**Zea mays LOC100502178 (Fructokinase-1) [B6U666]**

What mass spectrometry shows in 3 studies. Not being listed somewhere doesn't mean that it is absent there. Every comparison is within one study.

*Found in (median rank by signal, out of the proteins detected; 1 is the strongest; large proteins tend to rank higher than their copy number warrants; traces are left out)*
  root (Zea mays with Herbaspirillum seropedicae) | no. 410 of 1000 (1 study)
  root | no. 1000 of 2200 (1 study)
  leaf | no. 960 of 1700 (1 study)

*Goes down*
  water stress vs well-watered, in leaves of drought-sensitive popcorn inbred line L61 (Zea mays var. everta): 1.8-fold (n=3)